Mus musculus Ras-related protein Rab-11A (Rab11a)

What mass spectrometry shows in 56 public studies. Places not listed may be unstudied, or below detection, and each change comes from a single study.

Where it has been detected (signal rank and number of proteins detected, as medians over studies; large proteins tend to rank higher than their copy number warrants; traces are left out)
• mini-oocytes: no. 45 of 6000 (1 study)
• gastric epithelial cells: no. 110 of 4400 (1 study)
• full-grown oocytes: no. 160 of 4200 (1 study)
• Th17 cells: no. 470 of 3100 (1 study)
• Th2 cells: no. 1100 of 7100 (1 study)
• cardiac endothelial cells: no. 640 of 2100 (1 study)
• colon epithelial cells: no. 1200 of 7300 (2 studies, 350 to 2100)
• immortalized bone marrow-derived macrophages: no. 980 of 4300 (2 studies, 920 to 1000)
• tendon: no. 780 of 2300 (1 study)
• neural progenitor cells: no. 1300 of 6300 (1 study)
• bone marrow-derived macrophages: no. 1400 of 6200 (3 studies, 110 to 2800)
• hippocampal neurons: no. 1700 of 7300 (2 studies, 230 to 3200)
• cancer-associated fibroblasts: no. 1700 of 5500 (1 study)
• glomeruli: no. 2500 of 9700 (1 study)
• brown adipose tissue: no. 1700 of 3900 (2 studies, 520 to 2800)
• intestinal epithelial cells: no. 2400 of 7300 (1 study)
• BV-2 cells: no. 2400 of 7100 (2 studies, 660 to 4100)
• colon: no. 2900 of 8800 (3 studies, 2200 to 4700)
• hypothalamus: no. 2600 of 6700 (2 studies, 790 to 4400)
• lung: no. 2600 of 5800 (3 studies, 400 to 5300)
• ML-1 cells: no. 2900 of 7000 (1 study)
• cultured microglia: no. 2900 of 7000 (1 study)
• peritoneal macrophages: no. 3000 of 6800 (1 study)
• alveolar macrophages: no. 2400 of 4000 (1 study)
• KP-1 cells: no. 2300 of 3600 (1 study)
• B cells: no. 3400 of 7500 (1 study)
• embryo head: no. 4000 of 7400 (1 study)
• testis: no. 4400 of 8900 (2 studies, 4300 to 4500)
• hepatocytes: no. 4300 of 7700 (2 studies, 4200 to 4500)
• kidney glomerulus: no. 5000 of 8800 (1 study)
• pancreatic islets: no. 5200 of 8500 (2 studies, 4700 to 5600)
• bone marrow inflammatory monocytes: no. 4600 of 6700 (1 study)
• hippocampal graft (Homo sapiens with Mus musculus): no. 5000 of 7600 (1 study)
• microglia: no. 5200 of 7800 (2 studies, 3700 to 6600)

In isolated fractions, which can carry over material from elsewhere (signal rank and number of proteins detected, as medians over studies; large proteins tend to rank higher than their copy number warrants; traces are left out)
• E0771 LM2 cells, plasma membrane: no. 160 of 3300 (1 study)
• striatum, synaptosomes: no. 670 of 7800 (1 study)
• primary myoblasts, cytoplasm: no. 510 of 3800 (1 study)
• liver, mitochondria: no. 690 of 2700 (1 study)

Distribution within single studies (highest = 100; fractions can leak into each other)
• cultured microglia 100, BV-2 cells 65, microglia 19
• kidney 100, brain 84, liver 55

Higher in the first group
• TLR9 ligand added vs none, in wild-type B cells stimulated with anti-IgM and anti-CD40 [splenic CD23+ B cells from mice, purified and stimulated in vitro]: 1.4-fold (n=4)
• TLR9 ligand added vs none, in Rock1 knockout B cells stimulated with anti-IgM and anti-CD40 [splenic CD23+ B cells from mice, purified and stimulated in vitro]: 1.3-fold (n=4)
• 4F mini-oocytes (day 21) vs in vivo fully grown oocytes [oocyte-like cells (mini-oocytes) induced in culture from mouse embryonic stem cells vs fully grown oocytes collected from ovaries of mice]: 1.8-fold (n=3)

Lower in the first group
• anti-IgM (40 h) vs naive [B cells purified from lymph nodes of adult C57BL/6 mice]: 1.7-fold (n=3)
• day 3 vs day 0 of reprogramming, wild-type [mouse embryonic fibroblasts and early iPSC colonies during reprogramming with Yamanaka factors]: 1.6-fold (n=3)

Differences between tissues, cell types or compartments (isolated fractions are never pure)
• liver vs brain [Mus musculus]: 1.5-fold lower (n=2)

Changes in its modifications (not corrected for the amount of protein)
• Y8 phosphorylation (P62492): full-length Fgfr2 overexpression vs GFP [mouse NMuMG mammary epithelial cells stably expressing the indicated construct]: quantified only in Fgfr2-FL (n=4)
• Y8 phosphorylation (P62492): Fgfr2 lacking exon 18 overexpression vs GFP [mouse NMuMG mammary epithelial cells stably expressing the indicated construct]: quantified only in Fgfr2-dE18 (n=4)
• Y8 phosphorylation (P62492): Fgfr2 lacking exon 18 vs full-length Fgfr2 [mouse NMuMG mammary epithelial cells stably expressing the indicated construct]: 4.3-fold higher (n=4)
• Y8 phosphorylation (P62492): Fgfr2 lacking exon 18 fused to Bicc1 vs full-length Fgfr2 fused to Bicc1 [mouse NMuMG mammary epithelial cells stably expressing the indicated construct]: 2.3-fold higher (n=3)